**Protein content of cultured adult human brain slices from neurosurgical tissue, vehicle-treated**

Slices of adult human brain tissue removed during resective neurosurgery were kept in organotypic culture and treated with vehicle only. They served as controls for experiments with the NMDA receptor antagonist MK-801 and antipsychotic drugs. Proteins were measured by label-free data-independent mass spectrometry.

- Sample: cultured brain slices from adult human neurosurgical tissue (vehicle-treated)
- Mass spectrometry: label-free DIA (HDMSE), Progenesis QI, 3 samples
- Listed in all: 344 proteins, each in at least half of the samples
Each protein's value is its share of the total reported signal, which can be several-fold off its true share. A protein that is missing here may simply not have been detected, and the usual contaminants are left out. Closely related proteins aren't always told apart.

- CNP 2',3'-cyclic-nucleotide 3'-phosphodiesterase  6.1%
- PLP1 Myelin proteolipid protein  3.1%
- DPYSL2 Dihydropyrimidinase-related protein 2  2.4%
- GAPDH Glyceraldehyde-3-phosphate dehydrogenase  2.3%
- ATP1A3/ATP12A Sodium/potassium-transporting ATPase subunit alpha-3  2.1%
- ACTB/ACTG1/ACTC1/… Actin, cytoplasmic 1  2.1%
- SPTAN1 Spectrin alpha chain, non-erythrocytic 1  2%
- H3-3A/H3C1/H3-4/… Histone H3.3  1.8%
- GFAP Glial fibrillary acidic protein  1.6%
- TUBB4A Tubulin beta-4A chain  1.5%
- H2AC4/H2AC11/H2AC7/… Histone H2A type 1-B/E  1.4%
- TUBB2B/TUBB2A Tubulin beta-2B chain  1.4%
- MDH2 Malate dehydrogenase, mitochondrial  1.4%
- SCAMP3 Secretory carrier-associated membrane protein 3  1.1%
- ATP5F1A ATP synthase F(1) complex subunit alpha, mitochondrial  1.1%
- PHB2 Prohibitin-2  1.1%
- ATP5F1B ATP synthase F(1) complex subunit beta, mitochondrial  1%
- SYN1 Synapsin-1  1%
- MAP1B Microtubule-associated protein 1B  0.99%
- TUBB4B/TUBB8B Tubulin beta-4B chain  0.94%
- SLC1A3 Excitatory amino acid transporter 1  0.93%
- H4C1 Histone H4  0.9%
- TUBB Tubulin beta chain  0.9%
- STXBP1 Syntaxin-binding protein 1  0.88%
- ALDOA/ALDOB Fructose-bisphosphate aldolase A  0.81%
- MBP Myelin basic protein  0.8%
- CKB Creatine kinase B-type  0.8%
- H2BC4/H2BC12/H2BC11/… Histone H2B type 1-C/E/F/G/I  0.79%
- YWHAZ/YWHAQ/SFN 14-3-3 protein zeta/delta  0.76%
- TUBA1B/TUBAL3/TUBA4B Tubulin alpha-1B chain  0.75%
- CAMK2B Calcium/calmodulin-dependent protein kinase type II subunit beta  0.75%
- TNR Tenascin-R  0.74%
- GNAO1/GNAT3/GNAT1/… Guanine nucleotide-binding protein G(o) subunit alpha  0.68%
- VCAN Versican core protein  0.66%
- SLC25A22 Mitochondrial glutamate carrier 1  0.65%
- PGK1/PGK2 Phosphoglycerate kinase 1  0.64%
- SPTBN4 Spectrin beta chain, non-erythrocytic 4  0.63%
- GDI1 Rab GDP dissociation inhibitor alpha  0.62%
- GPD2 Glycerol-3-phosphate dehydrogenase, mitochondrial  0.61%
- ATP1B1 Sodium/potassium-transporting ATPase subunit beta-1  0.57%
- TUBA4A Tubulin alpha-4A chain  0.56%
- DYNC1H1 Cytoplasmic dynein 1 heavy chain 1  0.55%
- ENO1/ENO3 Alpha-enolase  0.54%
- GPI Glucose-6-phosphate isomerase  0.54%
- GNB1/GNB4 Guanine nucleotide-binding protein G(I)/G(S)/G(T) subunit beta-1  0.49%
- PKM Pyruvate kinase PKM  0.48%
- TUBB6 Tubulin beta-6 chain  0.48%
- AP2A2 AP-2 complex subunit alpha-2  0.47%
- HSPA8 Heat shock cognate 71 kDa protein  0.43%
- GOT2 Aspartate aminotransferase, mitochondrial  0.43%
- ATP6V1A V-type proton ATPase catalytic subunit A  0.43%
- SPTBN2 Spectrin beta chain, non-erythrocytic 2  0.42%
- SYN2 Synapsin-2  0.41%
- SLC1A2 Excitatory amino acid transporter 2  0.41%
- CLTC/CLTCL1 Clathrin heavy chain 1  0.41%
- H2AZ1/H2AZ2 Histone H2A.Z  0.4%
- HBB Hemoglobin subunit beta  0.4%
- HK1 Hexokinase-1  0.4%
- GSTM3 Glutathione S-transferase Mu 3  0.4%
- LDHB L-lactate dehydrogenase B chain  0.4%
- ACO2 Aconitate hydratase, mitochondrial  0.39%
- ENO2 Gamma-enolase  0.39%
- YWHAE 14-3-3 protein epsilon  0.39%
- QDPR Dihydropteridine reductase  0.39%
- NEFL Neurofilament light polypeptide  0.39%
- ALDH2 Aldehyde dehydrogenase, mitochondrial  0.38%
- PGAM1/PGAM4 Phosphoglycerate mutase 1  0.38%
- PFKM ATP-dependent 6-phosphofructokinase, muscle type  0.38%
- SIRPA Tyrosine-protein phosphatase non-receptor type substrate 1  0.38%
- CS Citrate synthase, mitochondrial  0.37%
- EHD1 EH domain-containing protein 1  0.37%
- PPIA Peptidyl-prolyl cis-trans isomerase A  0.37%
- MOG Myelin-oligodendrocyte glycoprotein  0.37%
- ANK2 Ankyrin-2  0.36%
- FSCN1 Fascin  0.36%
- PEBP1 Phosphatidylethanolamine-binding protein 1  0.36%
- SLC3A2 Amino acid transporter heavy chain SLC3A2  0.36%
- ALDOC Fructose-bisphosphate aldolase C  0.35%
- MDH1 Malate dehydrogenase, cytoplasmic  0.33%
- NCAM1 Neural cell adhesion molecule 1  0.33%
- CAMK2A Calcium/calmodulin-dependent protein kinase type II subunit alpha  0.33%
- GLUD1/GLUD2 Glutamate dehydrogenase 1, mitochondrial  0.33%
- AP2B1 AP-2 complex subunit beta  0.32%
- NEFM Neurofilament medium polypeptide  0.31%
- ATP6V1B2 V-type proton ATPase subunit B, brain isoform  0.3%
- TPI1 Triosephosphate isomerase  0.3%
- UBB/UBC/RPS27A/… Polyubiquitin-B  0.29%
- SLC25A4 ADP/ATP translocase 1  0.29%
- MAOB Amine oxidase [flavin-containing] B  0.29%
- HSPA12A/HSPA12B Heat shock 70 kDa protein 12A  0.29%
- CAPZB F-actin-capping protein subunit beta  0.27%
- NAPB Beta-soluble NSF attachment protein  0.27%
- GOT1 Aspartate aminotransferase, cytoplasmic  0.27%
- SLC25A6/SLC25A5/SLC25A31 ADP/ATP translocase 3  0.26%
- EHD2 EH domain-containing protein 2  0.26%
- SYP Synaptophysin  0.26%
- CNTN1 Contactin-1  0.26%
- CCT6A T-complex protein 1 subunit zeta  0.25%
- EEF1A1/EEF1A1P5/EEF1A2 Elongation factor 1-alpha 1  0.25%
- CRMP1 Dihydropyrimidinase-related protein 1  0.25%
- CRYZ Quinone oxidoreductase  0.24%
- INA Alpha-internexin  0.24%
- KIF5A Kinesin heavy chain isoform 5A  0.24%
- SIRT2 NAD-dependent protein deacetylase sirtuin-2  0.24%
- DNM1 Dynamin-1  0.24%
- VDAC2 Non-selective voltage-gated ion channel VDAC2  0.23%
- HSP90AA1/HSP90AA2P/HSP90AB2P/… Heat shock protein HSP 90-alpha  0.23%
- IDH3B Isocitrate dehydrogenase [NAD] subunit beta, mitochondrial  0.23%
- IGSF8 Immunoglobulin superfamily member 8  0.22%
- GDI2 Rab GDP dissociation inhibitor beta  0.22%
- SPTBN1 Spectrin beta chain, non-erythrocytic 1  0.22%
- TUBA8 Tubulin alpha-8 chain  0.21%
- TPPP Tubulin polymerization-promoting protein  0.21%
- CAND1 Cullin-associated NEDD8-dissociated protein 1  0.21%
- PRDX3 Thioredoxin-dependent peroxide reductase, mitochondrial  0.21%
- ANXA6 Annexin A6  0.21%
- PGAM2 Phosphoglycerate mutase 2  0.2%
- IDH2 Isocitrate dehydrogenase [NADP], mitochondrial  0.2%
- ECHS1 Enoyl-CoA hydratase, mitochondrial  0.19%
- CRYM Ketimine reductase mu-crystallin  0.19%
- DDAH1 N(G),N(G)-dimethylarginine dimethylaminohydrolase 1  0.18%
- SEPTIN3 Neuronal-specific septin-3  0.18%
- CBR1 Carbonyl reductase [NADPH] 1  0.18%
- SEPTIN5 Septin-5  0.18%
- CDC42 Cell division control protein 42 homolog  0.18%
- PIP4K2A Phosphatidylinositol 5-phosphate 4-kinase type-2 alpha  0.17%
- YWHAB 14-3-3 protein beta/alpha  0.17%
- HSPD1 60 kDa heat shock protein, mitochondrial  0.17%
- CKMT1A/CKMT2 Creatine kinase U-type, mitochondrial  0.17%
- HBD/HBE1/HBG1/… Hemoglobin subunit delta  0.17%
- NME2/NME1 Nucleoside diphosphate kinase B  0.17%
- H1-3/H1-4/H1-2 Histone H1.3  0.17%
- CNDP2 Cytosolic non-specific dipeptidase  0.17%
- PRDX2 Peroxiredoxin-2  0.17%
- GPM6B Neuronal membrane glycoprotein M6-b  0.16%
- SEPTIN11 Septin-11  0.16%
- CA2 Carbonic anhydrase 2  0.16%
- TUBB1 Tubulin beta-1 chain  0.16%
- OXCT1 Succinyl-CoA:3-ketoacid coenzyme A transferase 1, mitochondrial  0.16%
- SEPTIN7/SEPTIN14/SEPTIN8 Septin-7  0.16%
- ENPP6 Glycerophosphocholine cholinephosphodiesterase ENPP6  0.16%
- AKR7L Aflatoxin B1 aldehyde reductase member 4  0.16%
- DNM3 Dynamin-3  0.16%
- YWHAG 14-3-3 protein gamma  0.16%
- ATP5PO ATP synthase peripheral stalk subunit OSCP, mitochondrial  0.16%
- CAP1 Adenylyl cyclase-associated protein 1  0.16%
- AARS1 Alanine--tRNA ligase, cytoplasmic  0.16%
- DCLK1 Serine/threonine-protein kinase DCLK1  0.15%
- LDHA/LDHAL6B L-lactate dehydrogenase A chain  0.15%
- ACTN1 Alpha-actinin-1  0.15%
- HSPA2 Heat shock-related 70 kDa protein 2  0.15%
- DLD Dihydrolipoyl dehydrogenase, mitochondrial  0.15%
- VDAC3 Non-selective voltage-gated ion channel VDAC3  0.15%
- NSF Vesicle-fusing ATPase  0.15%
- PYGB/PYGL Glycogen phosphorylase, brain form  0.15%
- ATP6V1E1 V-type proton ATPase subunit E 1  0.15%
- SCRN1 Secernin-1  0.15%
- ATP5F1C ATP synthase F(1) complex subunit gamma, mitochondrial  0.14%
- HSP90AB1 Heat shock protein HSP 90-beta  0.14%
- HSPA9 Stress-70 protein, mitochondrial  0.14%
- VDAC1 Non-selective voltage-gated ion channel VDAC1  0.14%
- GSN Gelsolin  0.14%
- PFKP ATP-dependent 6-phosphofructokinase, platelet type  0.14%
- EHD3 EH domain-containing protein 3  0.13%
- OGDH 2-oxoglutarate dehydrogenase complex component E1  0.13%
- ATP1A2/ATP1A4 Sodium/potassium-transporting ATPase subunit alpha-2  0.13%
- GNAS Guanine nucleotide-binding protein G(s) subunit alpha isoforms XLas  0.13%
- ACTN4 Alpha-actinin-4  0.13%
- NFASC Neurofascin  0.13%
- CYCS Cytochrome c  0.13%
- ATP1A1 Sodium/potassium-transporting ATPase subunit alpha-1  0.13%
- PPP3CA/PPP3CB/PPP3CC Protein phosphatase 3 catalytic subunit alpha  0.13%
- NPTN Neuroplastin  0.13%
- H2AX/H2AC1/H2AC21 Histone H2AX  0.13%
- TUFM Elongation factor Tu, mitochondrial  0.13%
- THY1 Thy-1 membrane glycoprotein  0.13%
- PLEC Plectin  0.13%
- SLC25A13 Electrogenic aspartate/glutamate antiporter SLC25A13, mitochondrial  0.13%
- HSP90B1 Endoplasmin  0.13%
- UCHL1 Ubiquitin carboxyl-terminal hydrolase isozyme L1  0.13%
- PRDX1 Peroxiredoxin-1  0.13%
- HSPH1 Heat shock protein 105 kDa  0.13%
- NDUFA9 NADH dehydrogenase [ubiquinone] 1 alpha subcomplex subunit 9, mitochondrial  0.13%
- FTH1 Ferritin heavy chain  0.13%
- SLC25A18 Mitochondrial glutamate carrier 2  0.13%
- TUBB3 Tubulin beta-3 chain  0.12%
- SLC25A3 Solute carrier family 25 member 3  0.12%
- GNB2 Guanine nucleotide-binding protein G(I)/G(S)/G(T) subunit beta-2  0.12%
- ATP6V0D1 V-type proton ATPase subunit d 1  0.12%
- ANXA5 Annexin A5  0.12%
- ACAT1 Acetyl-CoA acetyltransferase, mitochondrial  0.12%
- CD9 CD9 antigen  0.12%
- SYT1/SYT2 Synaptotagmin-1  0.12%
- GLS Glutaminase kidney isoform, mitochondrial  0.12%
- GDA Guanine deaminase  0.12%
- CCT8 T-complex protein 1 subunit theta  0.12%
- ABAT 4-aminobutyrate aminotransferase, mitochondrial  0.12%
- PHB1 Prohibitin 1  0.11%
- MRGPRX1 Mas-related G-protein coupled receptor member X1  0.11%
- VIM Vimentin  0.11%
- PRDX5 Peroxiredoxin-5, mitochondrial  0.11%
- ATP5PB ATP synthase peripheral stalk subunit b, mitochondrial  0.11%
- VCP/KATNAL2 Transitional endoplasmic reticulum ATPase  0.11%
- NPEPPS Puromycin-sensitive aminopeptidase  0.11%
- HAPLN2 Hyaluronan and proteoglycan link protein 2  0.11%
- DLAT Dihydrolipoyllysine-residue acetyltransferase component of pyruvate dehydrogenase complex, mitochondrial  0.11%
- AP2A1 AP-2 complex subunit alpha-1  0.11%
- TOMM70 Mitochondrial import receptor subunit TOM70  0.11%
- ACTR3/ACTR3C/ACTR3B Actin-related protein 3  0.11%
- PADI2 Protein-arginine deiminase type-2  0.11%
- AMPH Amphiphysin  0.11%
- HADHA Trifunctional enzyme subunit alpha, mitochondrial  0.11%
- CFL1 Cofilin-1  0.1%
- CADM3 Cell adhesion molecule 3  0.1%
- RAP1A/RAP1B/RAP1BL Ras-related protein Rap-1A  0.1%
- RHOA/RHOC Transforming protein RhoA  0.1%
- MAPT Microtubule-associated protein tau  0.1%
- ARF3/ARF1/ARF5/… ADP-ribosylation factor 3  0.1%
- SEPTIN6 Septin-6  0.099%
- ALDH5A1 Succinate-semialdehyde dehydrogenase, mitochondrial  0.099%
- SNAP91 Clathrin coat assembly protein AP180  0.098%
- UBA1 Ubiquitin-like modifier-activating enzyme 1  0.098%
- CCT7 T-complex protein 1 subunit eta  0.097%
- BAIAP2 BAR/IMD domain-containing adapter protein 2  0.097%
- AK1 Adenylate kinase isoenzyme 1  0.093%
- TKT Transketolase  0.092%
- NDUFV1 NADH dehydrogenase [ubiquinone] flavoprotein 1, mitochondrial  0.091%
- GNA13 Guanine nucleotide-binding protein subunit alpha-13  0.09%
- DPYSL5 Dihydropyrimidinase-related protein 5  0.09%
- HSPA6 Heat shock 70 kDa protein 6  0.088%
- NCDN Neurochondrin  0.086%
- TALDO1 Transaldolase  0.086%
- MAP1A Microtubule-associated protein 1A  0.086%
- SFXN1 Sideroflexin-1  0.085%
- SEPTIN2 Septin-2  0.083%
- CTNNB1 Catenin beta-1  0.083%
- PDXK Pyridoxal kinase  0.082%
- EZR/MSN Ezrin  0.082%
- HADHB Trifunctional enzyme subunit beta, mitochondrial  0.082%
- CBR3 Carbonyl reductase [NADPH] 3  0.081%
- UQCRC2 Cytochrome b-c1 complex subunit 2, mitochondrial  0.081%
- BCAN Brevican core protein  0.08%
- ICAM5 Intercellular adhesion molecule 5  0.078%
- SLC44A1 Choline transporter-like protein 1  0.078%
- PDHA1 Pyruvate dehydrogenase E1 component subunit alpha, somatic form, mitochondrial  0.077%
- PFN1 Profilin-1  0.075%
- CRYAB Alpha-crystallin B chain  0.075%
- RAP1GDS1 Rap1 GTPase-GDP dissociation stimulator 1  0.075%
- SYT5 Synaptotagmin-5  0.074%
- NDUFA10 NADH dehydrogenase [ubiquinone] 1 alpha subcomplex subunit 10, mitochondrial  0.072%
- CYC1 Cytochrome c1, heme protein, mitochondrial  0.071%
- PHGDH D-3-phosphoglycerate dehydrogenase  0.071%
- PRDX6 Peroxiredoxin-6  0.07%
- DPYSL3 Dihydropyrimidinase-related protein 3  0.069%
- MAPK1/MAPK4/MAPK6 Mitogen-activated protein kinase 1  0.069%
- DNM1L Dynamin-1-like protein  0.068%
- MIF Macrophage migration inhibitory factor  0.068%
- SPTB Spectrin beta chain, erythrocytic  0.068%
- NLK Serine/threonine-protein kinase NLK  0.066%
- GLUL Glutamine synthetase  0.066%
- ATP6V0A1 V-type proton ATPase 116 kDa subunit a 1  0.065%
- GPM6A Neuronal membrane glycoprotein M6-a  0.064%
- SEPTIN4 Septin-4  0.064%
- RAB10/RAB15/RAB1A/… Ras-related protein Rab-10  0.063%
- GNAI1/GNAI2 Guanine nucleotide-binding protein G(i) subunit alpha-1  0.063%
- NDUFS1 NADH-ubiquinone oxidoreductase 75 kDa subunit, mitochondrial  0.063%
- SDHA Succinate dehydrogenase [ubiquinone] flavoprotein subunit, mitochondrial  0.061%
- PFKL ATP-dependent 6-phosphofructokinase, liver type  0.061%
- ALDH6A1 Methylmalonate-semialdehyde/malonate-semialdehyde dehydrogenase [acylating], mitochondrial  0.061%
- SUCLG1 Succinate--CoA ligase [ADP/GDP-forming] subunit alpha, mitochondrial  0.06%
- ACOT7 Cytosolic acyl coenzyme A thioester hydrolase  0.06%
- SOD2 Superoxide dismutase [Mn], mitochondrial  0.059%
- FBXO2 F-box only protein 2  0.058%
- CCT4/CCT5 T-complex protein 1 subunit delta  0.057%
- SLC25A12 Electrogenic aspartate/glutamate antiporter SLC25A12, mitochondrial  0.057%
- BSG Basigin  0.056%
- ACTN3 Alpha-actinin-3  0.055%
- RDX Radixin  0.055%
- GNAQ/GNA14/GNA11 Guanine nucleotide-binding protein G(q) subunit alpha  0.055%
- KPNB1 Importin subunit beta-1  0.055%
- KIF5C Kinesin heavy chain isoform 5C  0.054%
- H3C15 Histone H3.2  0.054%
- HSPA4/HSPA4L Heat shock 70 kDa protein 4  0.054%
- NDUFS7 NADH dehydrogenase [ubiquinone] iron-sulfur protein 7, mitochondrial  0.054%
- IMMT MICOS complex subunit MIC60  0.054%
- HSPA1A/HSPA1B Heat shock 70 kDa protein 1A  0.054%
- RNH1 Ribonuclease inhibitor  0.053%
- CCT2 T-complex protein 1 subunit beta  0.053%
- ALDH9A1 4-trimethylaminobutyraldehyde dehydrogenase  0.053%
- EEF1G Elongation factor 1-gamma  0.052%
- ATP6V1B1 V-type proton ATPase subunit B, kidney isoform  0.05%
- HSPA5 Endoplasmic reticulum chaperone BiP  0.048%
- PYGM Glycogen phosphorylase, muscle form  0.048%
- HK2 Hexokinase-2  0.047%
- NAPA Alpha-soluble NSF attachment protein  0.047%
- TCP1 T-complex protein 1 subunit alpha  0.045%
- HADH Hydroxyacyl-coenzyme A dehydrogenase, mitochondrial  0.045%
- ADD1 Alpha-adducin  0.045%
- FH Fumarate hydratase, mitochondrial  0.045%
- RAB8A/RAB8B Ras-related protein Rab-8A  0.044%
- PPP2R1A/PPP2R1B Serine/threonine-protein phosphatase 2A 65 kDa regulatory subunit A alpha isoform  0.043%
- UQCRQ Cytochrome b-c1 complex subunit 8  0.043%
- VSNL1 Visinin-like protein 1  0.043%
- ATP6V1H V-type proton ATPase subunit H  0.042%
- TAGLN2 Transgelin-2  0.042%
- NEGR1 Neuronal growth regulator 1  0.041%
- SFXN3 Sideroflexin-3  0.04%
- ESD S-formylglutathione hydrolase  0.04%
- ANKRD45 Ankyrin repeat domain-containing protein 45  0.039%
- MAPRE2 Microtubule-associated protein RP/EB family member 2  0.039%
- MAPRE3 Microtubule-associated protein RP/EB family member 3  0.039%
- SLC25A11 Mitochondrial 2-oxoglutarate/malate carrier protein  0.039%
- NCAN Neurocan core protein  0.038%
- IDH3A Isocitrate dehydrogenase [NAD] subunit alpha, mitochondrial  0.036%
- RAB7A Ras-related protein Rab-7a  0.035%
- PICALM Phosphatidylinositol-binding clathrin assembly protein  0.034%
- RHOB Rho-related GTP-binding protein RhoB  0.031%
- LSAMP Limbic system-associated membrane protein  0.031%
- HPRT1/PRTFDC1 Hypoxanthine-guanine phosphoribosyltransferase  0.029%
- CAMK2D Calcium/calmodulin-dependent protein kinase type II subunit delta  0.029%
- OTUB1 Ubiquitin thioesterase OTUB1  0.028%
- ALDH7A1 Alpha-aminoadipic semialdehyde dehydrogenase  0.028%
- CDH13 Cadherin-13  0.028%
- SYPL1 Synaptophysin-like protein 1  0.028%
- ARHGDIA Rho GDP-dissociation inhibitor 1  0.027%
- NDUFA12 NADH dehydrogenase [ubiquinone] 1 alpha subcomplex subunit 12  0.027%
- ME3 NADP-dependent malic enzyme, mitochondrial  0.027%
- SYNPR Synaptoporin  0.026%
- CPNE5/CPNE8/CPNE9/… Copine-5  0.025%
- SAMM50 Sorting and assembly machinery component 50 homolog  0.024%
- ATP5PD ATP synthase peripheral stalk subunit d, mitochondrial  0.023%
- FLT4 Vascular endothelial growth factor receptor 3  0.022%
- NDUFB4 NADH dehydrogenase [ubiquinone] 1 beta subcomplex subunit 4  0.021%
- GNAI3 Guanine nucleotide-binding protein G(i) subunit alpha-3  0.021%
- ANXA7 Annexin A7  0.019%
- YWHAH 14-3-3 protein eta  0.017%
- ACTN2 Alpha-actinin-2  0.016%
- FBXO47 F-box only protein 47  0.015%
- DPYS Dihydropyrimidinase  0.015%
- AKR7A2 Aflatoxin B1 aldehyde reductase member 2  0.013%
- ATP4A Potassium-transporting ATPase alpha chain 1  0.013%
- SLC25A35 Solute carrier family 25 member 35  0.013%
- RAB3D/RAB3A/RAB3B/… Ras-related protein Rab-3D  0.0076%
- TDRD12 Putative ATP-dependent RNA helicase TDRD12  0.0031%

The myelin proteins CNP and PLP1 are the two most abundant, and MBP is also prominent, alongside the astrocyte markers GFAP and SLC1A3 and neuronal proteins such as SYN1, STXBP1 and CAMK2B. This fits cortical tissue that includes white matter.